## TG 16:0_18:0_19:1

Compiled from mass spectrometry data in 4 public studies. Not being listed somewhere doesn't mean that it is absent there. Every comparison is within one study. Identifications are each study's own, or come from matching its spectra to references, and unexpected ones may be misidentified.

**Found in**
  HCT116 spheroids (Homo sapiens) | 1 study
  HT-29 spheroids (Homo sapiens) | 1 study
  blood plasma (Mus musculus) | 1 study
  CD8+ T cells (Mus musculus) | 1 study
  mPDAC1 cells (Mus musculus) | 1 study
  pancreatic cancer cells (Mus musculus) | 1 study

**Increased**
  phosphoethanolamine (5 days) vs control medium — activated OT-I CD8+ T cells from mice expanded in culture — 1.6-fold (n=5)

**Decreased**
  lipid-depleted vs lipid-replete serum, in TIFM — KrasG12D; Trp53-null mouse pancreatic ductal adenocarcinoma cells (mPDAC1) cultured in TIFM — 3.3-fold (n=3)
  lipid-depleted vs lipid-replete serum, in TIFM + arginine — KrasG12D; Trp53-null mouse pancreatic ductal adenocarcinoma cells (mPDAC1) cultured in TIFM supplemented with 1.149 mM arginine — 2.8-fold (n=3)